# mapre3b, Microtubule-associated protein RP/EB family member 3 in Danio rerio

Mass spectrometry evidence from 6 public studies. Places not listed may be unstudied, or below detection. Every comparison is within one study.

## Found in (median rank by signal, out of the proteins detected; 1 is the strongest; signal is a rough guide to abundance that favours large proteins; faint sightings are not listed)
- eye [rank 610 of 2700 (1 study)]
- telencephalon [rank 330 of 700 (1 study)]
- tectum and habenula [rank 340 of 720 (1 study)]
- embryo [rank 2300 of 7700 (1 study)]
- liver [rank 3600 of 5200 (1 study)]
- larval trunk [rank 3800 of 5700 (1 study)]

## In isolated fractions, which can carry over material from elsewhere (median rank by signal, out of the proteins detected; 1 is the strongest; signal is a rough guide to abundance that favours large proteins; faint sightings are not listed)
- lens, cortex [rank 390 of 1600 (1 study)]
- lens, nucleus [rank 450 of 1500 (1 study)]